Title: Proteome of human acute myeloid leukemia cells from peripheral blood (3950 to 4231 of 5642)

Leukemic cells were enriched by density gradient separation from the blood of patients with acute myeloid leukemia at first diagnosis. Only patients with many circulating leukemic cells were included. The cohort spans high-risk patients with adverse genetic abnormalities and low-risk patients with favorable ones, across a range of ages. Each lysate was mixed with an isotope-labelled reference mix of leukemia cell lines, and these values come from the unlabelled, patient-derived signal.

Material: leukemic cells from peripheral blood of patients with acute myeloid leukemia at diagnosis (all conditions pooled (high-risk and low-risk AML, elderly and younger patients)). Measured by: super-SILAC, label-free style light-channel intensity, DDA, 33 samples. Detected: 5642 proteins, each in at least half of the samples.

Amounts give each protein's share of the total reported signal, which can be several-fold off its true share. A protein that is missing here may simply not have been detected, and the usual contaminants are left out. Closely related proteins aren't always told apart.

rank,gene,protein name,share (ppm),seen in
3950,RAD54L2,Helicase ARIP4,6.2,30/33
3951,SIRT3,"NAD-dependent protein deacetylase sirtuin-3, mitochondrial",6.2,33/33
3952,TREX1,Three-prime repair exonuclease 1,6.2,33/33
3953,SAMSN1,SAM domain-containing protein SAMSN-1,6.2,24/33
3954,NLE1,Notchless protein homolog 1,6.2,33/33
3955,SELENOT,Thioredoxin reductase-like selenoprotein T,6.2,31/33
3956,CFP,Properdin,6.2,26/33
3957,NAA25,"N-alpha-acetyltransferase 25, NatB auxiliary subunit",6.2,33/33
3958,UIMC1,BRCA1-A complex subunit RAP80,6.2,33/33
3959,RBBP6,E3 ubiquitin-protein ligase RBBP6,6.2,33/33
3960,CIAO2A,Cytosolic iron-sulfur assembly component 2A,6.2,32/33
3961,JMJD6,Bifunctional arginine demethylase and lysyl-hydroxylase JMJD6,6.2,33/33
3962,MAU2,MAU2 chromatid cohesion factor homolog,6.2,33/33
3963,FUCA2,Plasma alpha-L-fucosidase,6.2,33/33
3964,CC2D1A,Coiled-coil and C2 domain-containing protein 1A,6.2,33/33
3965,HUS1,Checkpoint protein HUS1,6.1,29/33
3966,RABEP1,Rab GTPase-binding effector protein 1,6.1,31/33
3967,POLR1D,DNA-directed RNA polymerases I and III subunit RPAC2,6.1,29/33
3968,GLMN,Glomulin,6.1,33/33
3969,WIPI2,WD repeat domain phosphoinositide-interacting protein 2,6.1,31/33
3970,PDLIM2,PDZ and LIM domain protein 2,6.1,30/33
3971,SRBD1,S1 RNA-binding domain-containing protein 1,6.1,33/33
3972,TNS3,Tensin-3,6.1,30/33
3973,LSG1,Large subunit GTPase 1 homolog,6.1,32/33
3974,MT-ND5,NADH-ubiquinone oxidoreductase chain 5,6.1,33/33
3975,PIK3C3,Phosphatidylinositol 3-kinase catalytic subunit type 3,6.1,33/33
3976,PIP4P2,"Type 2 phosphatidylinositol 4,5-bisphosphate 4-phosphatase",6.1,31/33
3977,RETSAT,"All-trans-retinol 13,14-reductase",6.1,33/33
3978,BLOC1S6,Biogenesis of lysosome-related organelles complex 1 subunit 6,6.1,32/33
3979,GNPNAT1,Glucosamine 6-phosphate N-acetyltransferase,6.1,33/33
3980,SLC35E1,Solute carrier family 35 member E1,6.1,33/33
3981,SUZ12,Polycomb protein SUZ12,6.1,33/33
3982,PGGT1B,Geranylgeranyl transferase type-1 subunit beta,6.1,31/33
3983,MIOS,GATOR2 complex protein MIOS,6,31/33
3984,COQ6,"Ubiquinone biosynthesis monooxygenase COQ6, mitochondrial",6,31/33
3985,TSPAN14,Tetraspanin-14,6,32/33
3986,PPP2R1B,Serine/threonine-protein phosphatase 2A 65 kDa regulatory subunit A beta isoform,6,33/33
3987,ZNF888/ZNF701/ZNF468/…,Zinc finger protein 888,6,32/33
3988,OLFM4,Olfactomedin-4,6,32/33
3989,STEAP3,Metalloreductase STEAP3,5.9,33/33
3990,MCM3AP,Germinal-center associated nuclear protein,5.9,33/33
3991,RGS14,Regulator of G-protein signaling 14,5.9,32/33
3992,UBE2E2/UBE2E1,Ubiquitin-conjugating enzyme E2 E2,5.9,30/33
3993,ASCC2,Activating signal cointegrator 1 complex subunit 2,5.9,33/33
3994,SRGAP2,SLIT-ROBO Rho GTPase-activating protein 2,5.9,33/33
3995,UCK2,Uridine-cytidine kinase 2,5.9,32/33
3996,ZNF428,Zinc finger protein 428,5.9,33/33
3997,ESF1,ESF1 homolog,5.9,33/33
3998,CHCHD5,Coiled-coil-helix-coiled-coil-helix domain-containing protein 5,5.9,29/33
3999,CCNL1,Cyclin-L1,5.9,33/33
4000,POLR2K,"DNA-directed RNA polymerases I, II, and III subunit RPABC4",5.9,33/33
4001,SAMD14,Sterile alpha motif domain-containing protein 14,5.9,29/33
4002,BCL7C,B-cell CLL/lymphoma 7 protein family member C,5.9,30/33
4003,COG2,Conserved oligomeric Golgi complex subunit 2,5.9,32/33
4004,RPS6KB1,Ribosomal protein S6 kinase beta-1,5.9,33/33
4005,RETREG2,Reticulophagy regulator 2,5.9,30/33
4006,MRPS11,Small ribosomal subunit protein uS11m,5.9,30/33
4007,CLTCL1,Clathrin heavy chain 2,5.9,29/33
4008,PTPN9,Tyrosine-protein phosphatase non-receptor type 9,5.9,33/33
4009,MTF2,Metal-response element-binding transcription factor 2,5.9,31/33
4010,NDUFAF3,NADH dehydrogenase [ubiquinone] 1 alpha subcomplex assembly factor 3,5.8,33/33
4011,MED16,Mediator of RNA polymerase II transcription subunit 16,5.8,33/33
4012,TMED8,Protein TMED8,5.8,30/33
4013,RAB33B,Ras-related protein Rab-33B,5.8,31/33
4014,ARFGAP1,ADP-ribosylation factor GTPase-activating protein 1,5.8,33/33
4015,MLLT1,Protein ENL,5.8,29/33
4016,TMTC3,Protein O-mannosyl-transferase TMTC3,5.8,33/33
4017,PRORP,Mitochondrial ribonuclease P catalytic subunit,5.8,32/33
4018,STX11,Syntaxin-11,5.8,29/33
4019,GTF2H2,General transcription factor IIH subunit 2,5.8,33/33
4020,QNG1,Queuosine 5'-phosphate N-glycosylase/hydrolase,5.8,31/33
4021,ARMCX3,Armadillo repeat-containing X-linked protein 3,5.8,32/33
4022,AKT2,RAC-beta serine/threonine-protein kinase,5.8,33/33
4023,RALGAPA1,Ral GTPase-activating protein subunit alpha-1,5.8,26/33
4024,GTF2H1,General transcription factor IIH subunit 1,5.8,32/33
4025,IRF8,Interferon regulatory factor 8,5.8,31/33
4026,PARP4,Protein mono-ADP-ribosyltransferase PARP4,5.8,31/33
4027,APOBEC3G,DNA dC->dU-editing enzyme APOBEC-3G,5.8,33/33
4028,DPY19L1,Protein C-mannosyl-transferase DPY19L1,5.8,32/33
4029,TMUB1,Transmembrane and ubiquitin-like domain-containing protein 1,5.8,28/33
4030,TRIP13,Pachytene checkpoint protein 2 homolog,5.8,33/33
4031,STX3,Syntaxin-3,5.8,31/33
4032,GPSM3,G-protein-signaling modulator 3,5.8,33/33
4033,NFYA,Nuclear transcription factor Y subunit alpha,5.8,31/33
4034,ZBTB7B,Zinc finger and BTB domain-containing protein 7B,5.8,32/33
4035,POLR3A,DNA-directed RNA polymerase III subunit RPC1,5.8,33/33
4036,UFSP2,Ufm1-specific protease 2,5.8,32/33
4037,MAP3K20,Mitogen-activated protein kinase kinase kinase 20,5.7,31/33
4038,RRAS,Ras-related protein R-Ras,5.7,32/33
4039,RASAL1,RasGAP-activating-like protein 1,5.7,27/33
4040,SMC6,Structural maintenance of chromosomes protein 6,5.7,30/33
4041,SURF6,Surfeit locus protein 6,5.7,30/33
4042,CHD8,Chromodomain-helicase-DNA-binding protein 8,5.7,33/33
4043,POLR1F,DNA-directed RNA polymerase I subunit RPA43,5.7,31/33
4044,ELOVL5,Very long chain fatty acid elongase 5,5.7,32/33
4045,GZMH,Granzyme H,5.7,28/33
4046,MFF,Mitochondrial fission factor,5.7,31/33
4047,HIGD1A,"HIG1 domain family member 1A, mitochondrial",5.7,31/33
4048,TDP1,Tyrosyl-DNA phosphodiesterase 1,5.7,33/33
4049,MTM1,Myotubularin,5.7,32/33
4050,MECOM,Histone-lysine N-methyltransferase MECOM,5.7,24/33
4051,ERI3,ERI1 exoribonuclease 3,5.7,25/33
4052,C2orf49,Ashwin,5.7,32/33
4053,GABPB1,GA-binding protein subunit beta-1,5.7,31/33
4054,MARS2,"Methionine--tRNA ligase, mitochondrial",5.7,30/33
4055,FCGR1A,High affinity immunoglobulin gamma Fc receptor I,5.7,22/33
4056,ARFGAP3,ADP-ribosylation factor GTPase-activating protein 3,5.7,29/33
4057,ASRGL1,Isoaspartyl peptidase/L-asparaginase,5.6,24/33
4058,CD93,Complement component C1q receptor,5.6,22/33
4059,AGPAT1,1-acyl-sn-glycerol-3-phosphate acyltransferase alpha,5.6,33/33
4060,WIZ,Protein Wiz,5.6,33/33
4061,PLP2,Proteolipid protein 2,5.6,19/33
4062,GALM,Galactose mutarotase,5.6,33/33
4063,PLXDC2,Plexin domain-containing protein 2,5.6,30/33
4064,MRPL55,Large ribosomal subunit protein mL55,5.6,33/33
4065,LRRK2,Leucine-rich repeat serine/threonine-protein kinase 2,5.6,28/33
4066,NSA2,Ribosome biogenesis protein NSA2 homolog,5.6,32/33
4067,DDAH1,"N(G),N(G)-dimethylarginine dimethylaminohydrolase 1",5.6,29/33
4068,BCAP29,B-cell receptor-associated protein 29,5.6,32/33
4069,VAV2,Guanine nucleotide exchange factor VAV2,5.6,33/33
4070,CUSTOS,Protein CUSTOS,5.6,33/33
4071,ADI1,Acireductone dioxygenase,5.6,33/33
4072,TUBGCP4,Gamma-tubulin complex component 4,5.6,33/33
4073,STK3,Serine/threonine-protein kinase 3,5.6,33/33
4074,AAMP,Angio-associated migratory cell protein,5.6,33/33
4075,DYNC1LI2,Cytoplasmic dynein 1 light intermediate chain 2,5.5,32/33
4076,PAIP2,Polyadenylate-binding protein-interacting protein 2,5.5,32/33
4077,FOXP1,Forkhead box protein P1,5.5,33/33
4078,CD300A,CMRF35-like molecule 8,5.5,29/33
4079,MRPL18,Large ribosomal subunit protein uL18m,5.5,29/33
4080,IMPA2,Inositol monophosphatase 2,5.5,31/33
4081,RMND1,Required for meiotic nuclear division protein 1 homolog,5.5,33/33
4082,NTHL1,Endonuclease III-like protein 1,5.5,32/33
4083,GLTP,Glycolipid transfer protein,5.5,27/33
4084,PRDM16,Histone-lysine N-methyltransferase PRDM16,5.5,33/33
4085,PTGR3,Prostaglandin reductase 3,5.5,23/33
4086,STAM2,Signal transducing adapter molecule 2,5.5,30/33
4087,AARSD1,Alanyl-tRNA editing protein Aarsd1,5.5,32/33
4088,GSTZ1,Maleylacetoacetate isomerase,5.5,31/33
4089,TRH,Pro-thyrotropin-releasing hormone,5.5,22/33
4090,MRPL33,Large ribosomal subunit protein bL33m,5.5,33/33
4091,SLC2A5,"Solute carrier family 2, facilitated glucose transporter member 5",5.5,31/33
4092,EDC3,Enhancer of mRNA-decapping protein 3,5.5,33/33
4093,MIPEP,Mitochondrial intermediate peptidase,5.5,33/33
4094,CHMP3,Charged multivesicular body protein 3,5.5,33/33
4095,ZDHHC3,Palmitoyltransferase ZDHHC3,5.5,33/33
4096,TRAPPC1,Trafficking protein particle complex subunit 1,5.5,32/33
4097,NEU1,Sialidase-1,5.5,33/33
4098,NR3C1,Glucocorticoid receptor,5.4,30/33
4099,COMMD1,COMM domain-containing protein 1,5.4,26/33
4100,SLC25A37,Mitoferrin-1,5.4,18/33
4101,KYNU,Kynureninase,5.4,30/33
4102,RPUSD2,Pseudouridylate synthase RPUSD2,5.4,32/33
4103,TRIP4,Activating signal cointegrator 1,5.4,31/33
4104,GYPC,Glycophorin-C,5.4,29/33
4105,MTMR10,Myotubularin-related protein 10,5.4,33/33
4106,SPEN,Msx2-interacting protein,5.4,33/33
4107,SLC16A1,Monocarboxylate transporter 1,5.4,32/33
4108,MLLT10,Protein AF-10,5.4,23/33
4109,PEX19,Peroxisomal biogenesis factor 19,5.4,33/33
4110,CALCOCO2,Calcium-binding and coiled-coil domain-containing protein 2,5.4,33/33
4111,GET4,Golgi to ER traffic protein 4 homolog,5.4,31/33
4112,SNX17,Sorting nexin-17,5.4,31/33
4113,RARS2,"Probable arginine--tRNA ligase, mitochondrial",5.4,32/33
4114,NFE2,Transcription factor NF-E2 45 kDa subunit,5.4,29/33
4115,MTMR9,Myotubularin-related protein 9,5.4,31/33
4116,CRELD2,Protein disulfide isomerase CRELD2,5.4,31/33
4117,RABGAP1,Rab GTPase-activating protein 1,5.4,32/33
4118,RASAL2,Ras GTPase-activating protein nGAP,5.4,33/33
4119,RMC1,Regulator of MON1-CCZ1 complex,5.4,28/33
4120,CNST,Consortin,5.3,30/33
4121,TXNDC9,Thioredoxin domain-containing protein 9,5.3,33/33
4122,TAB1,TGF-beta-activated kinase 1 and MAP3K7-binding protein 1,5.3,32/33
4123,KIF13B,Kinesin-like protein KIF13B,5.3,30/33
4124,JPT2,Jupiter microtubule associated homolog 2,5.3,27/33
4125,YJU2B,Probable splicing factor YJU2B,5.3,31/33
4126,ASL,Argininosuccinate lyase,5.3,27/33
4127,DDX3Y,ATP-dependent RNA helicase DDX3Y,5.3,27/33
4128,RPRD1A,Regulation of nuclear pre-mRNA domain-containing protein 1A,5.3,31/33
4129,QSOX1,Sulfhydryl oxidase 1,5.3,33/33
4130,WDR55,WD repeat-containing protein 55,5.3,32/33
4131,TRAPPC9,Trafficking protein particle complex subunit 9,5.3,30/33
4132,CHD2,Chromodomain-helicase-DNA-binding protein 2,5.3,32/33
4133,SYNJ2BP,Synaptojanin-2-binding protein,5.3,27/33
4134,PAAF1,Proteasomal ATPase-associated factor 1,5.3,32/33
4135,MED19,Mediator of RNA polymerase II transcription subunit 19,5.2,30/33
4136,MSI2,RNA-binding protein Musashi homolog 2,5.2,25/33
4137,PBX2,Pre-B-cell leukemia transcription factor 2,5.2,31/33
4138,ZNF24,Zinc finger protein 24,5.2,33/33
4139,GGA2,ADP-ribosylation factor-binding protein GGA2,5.2,33/33
4140,ADGRE3,Adhesion G protein-coupled receptor E3,5.2,29/33
4141,BECN1,Beclin-1,5.2,32/33
4142,DEGS1,Sphingolipid delta(4)-desaturase DES1,5.2,32/33
4143,DCAF8,DDB1- and CUL4-associated factor 8,5.2,32/33
4144,CASP2,Caspase-2,5.2,30/33
4145,PPP4R1,Serine/threonine-protein phosphatase 4 regulatory subunit 1,5.2,33/33
4146,SMAD4,Mothers against decapentaplegic homolog 4,5.2,31/33
4147,LYRM4,LYR motif-containing protein 4,5.2,32/33
4148,EHBP1L1,EH domain-binding protein 1-like protein 1,5.2,33/33
4149,HYPK,Huntingtin-interacting protein K,5.2,31/33
4150,SLC30A1,Proton-coupled zinc antiporter SLC30A1,5.2,33/33
4151,PUM2,Pumilio homolog 2,5.2,32/33
4152,GALT,Galactose-1-phosphate uridylyltransferase,5.2,29/33
4153,MYO6,Unconventional myosin-VI,5.2,17/33
4154,MZT2A/MZT2B,Mitotic-spindle organizing protein 2A,5.2,33/33
4155,MST1/MST1L,Hepatocyte growth factor-like protein,5.2,32/33
4156,ARFGEF2,Brefeldin A-inhibited guanine nucleotide-exchange protein 2,5.2,32/33
4157,ENO2,Gamma-enolase,5.2,31/33
4158,ARPC1A,Actin-related protein 2/3 complex subunit 1A,5.2,32/33
4159,MGME1,Mitochondrial genome maintenance exonuclease 1,5.1,33/33
4160,ISCU,Iron-sulfur cluster assembly enzyme ISCU,5.1,32/33
4161,SMARCAL1,SWI/SNF-related matrix-associated actin-dependent regulator of chromatin subfamily A-like protein 1,5.1,33/33
4162,CXorf38,Uncharacterized protein CXorf38,5.1,32/33
4163,TIMM21,Mitochondrial import inner membrane translocase subunit Tim21,5.1,32/33
4164,REXO4,RNA exonuclease 4,5.1,32/33
4165,PLA2G15,Lysosomal phospholipase A and acyltransferase,5.1,30/33
4166,TIMMDC1,"Complex I assembly factor TIMMDC1, mitochondrial",5.1,33/33
4167,HIRA,Protein HIRA,5.1,30/33
4168,RIPOR2,Rho family-interacting cell polarization regulator 2,5.1,25/33
4169,EXOC6,Exocyst complex component 6,5.1,32/33
4170,CEP290,Centrosomal protein of 290 kDa,5.1,21/33
4171,CSNK1D,Casein kinase I isoform delta,5.1,32/33
4172,EXOC8,Exocyst complex component 8,5.1,33/33
4173,LRRC57,Leucine-rich repeat-containing protein 57,5.1,33/33
4174,SPOUT1,28S rRNA (uridine-N(3))-methyltransferase,5.1,32/33
4175,EMC4,ER membrane protein complex subunit 4,5.1,32/33
4176,SLC27A3,Long-chain fatty acid transport protein 3,5.1,32/33
4177,NDE1,Nuclear distribution protein nudE homolog 1,5.1,33/33
4178,ANAPC4,Anaphase-promoting complex subunit 4,5.1,32/33
4179,BBX,HMG box transcription factor BBX,5.1,33/33
4180,MRPL48,Large ribosomal subunit protein mL48,5.1,27/33
4181,IL4I1,L-amino-acid oxidase,5,33/33
4182,ITCH,E3 ubiquitin-protein ligase Itchy homolog,5,33/33
4183,SHC1,SHC-transforming protein 1,5,32/33
4184,APOBEC3B,DNA dC->dU-editing enzyme APOBEC-3B,5,33/33
4185,ASNS,Asparagine synthetase [glutamine-hydrolyzing],5,33/33
4186,CD33,Myeloid cell surface antigen CD33,5,24/33
4187,ITM2B,Integral membrane protein 2B,5,31/33
4188,CLP1,Polyribonucleotide 5'-hydroxyl-kinase Clp1,5,31/33
4189,MRPS26,Small ribosomal subunit protein mS26,5,33/33
4190,ACTR10,Actin-related protein 10,5,32/33
4191,UBAC2,Ubiquitin-associated domain-containing protein 2,5,31/33
4192,NHLRC3,NHL repeat-containing protein 3,5,29/33
4193,MRM1,"rRNA methyltransferase 1, mitochondrial",5,29/33
4194,RUNX2,Runt-related transcription factor 2,5,33/33
4195,HLA-DQB1,"HLA class II histocompatibility antigen, DQ beta 1 chain",5,29/33
4196,FUNDC2,FUN14 domain-containing protein 2,5,30/33
4197,VPS8,Vacuolar protein sorting-associated protein 8 homolog,5,31/33
4198,SENP3,Sentrin-specific protease 3,5,33/33
4199,HMGN3,High mobility group nucleosome-binding domain-containing protein 3,5,33/33
4200,ATP8A1,Phospholipid-transporting ATPase IA,5,25/33
4201,BPHL,Serine hydrolase BPHL,5,30/33
4202,POLG,DNA polymerase subunit gamma-1,5,32/33
4203,ATP11A,Phospholipid-transporting ATPase IH,5,27/33
4204,FARS2,"Phenylalanine--tRNA ligase, mitochondrial",5,33/33
4205,ZMYM4,Zinc finger MYM-type protein 4,5,33/33
4206,ZAP70,Tyrosine-protein kinase ZAP-70,5,26/33
4207,LSM14B,Protein LSM14 homolog B,5,32/33
4208,MRPL20,Large ribosomal subunit protein bL20m,4.9,33/33
4209,ZFAND1,AN1-type zinc finger protein 1,4.9,33/33
4210,GIMAP7,GTPase IMAP family member 7,4.9,18/33
4211,RABIF,Guanine nucleotide exchange factor MSS4,4.9,25/33
4212,MIF4GD,MIF4G domain-containing protein,4.9,28/33
4213,JUND,Transcription factor JunD,4.9,31/33
4214,ANKLE2,Ankyrin repeat and LEM domain-containing protein 2,4.9,33/33
4215,NQO2,Ribosyldihydronicotinamide dehydrogenase [quinone],4.9,28/33
4216,POLR3B,DNA-directed RNA polymerase III subunit RPC2,4.9,32/33
4217,WDR4,tRNA (guanine-N(7)-)-methyltransferase non-catalytic subunit WDR4,4.9,32/33
4218,USP11,Ubiquitin carboxyl-terminal hydrolase 11,4.9,32/33
4219,DHRS1,Dehydrogenase/reductase SDR family member 1,4.9,25/33
4220,CA5B,"Carbonic anhydrase 5B, mitochondrial",4.9,30/33
4221,DDX31,ATP-dependent DNA helicase DDX31,4.9,33/33
4222,VAMP5,Vesicle-associated membrane protein 5,4.9,28/33
4223,TXNIP,Thioredoxin-interacting protein,4.9,32/33
4224,NCAPG2,Condensin-2 complex subunit G2,4.9,33/33
4225,HEATR3,HEAT repeat-containing protein 3,4.9,33/33
4226,TMEM209,Transmembrane protein 209,4.9,33/33
4227,DHPS,Deoxyhypusine synthase,4.9,33/33
4228,TANGO2,Transport and Golgi organization protein 2 homolog,4.9,26/33
4229,MAGED2,Melanoma-associated antigen D2,4.9,33/33
4230,LAT2,Linker for activation of T-cells family member 2,4.9,30/33
4231,FUT8,"Alpha-(1,6)-fucosyltransferase",4.9,33/33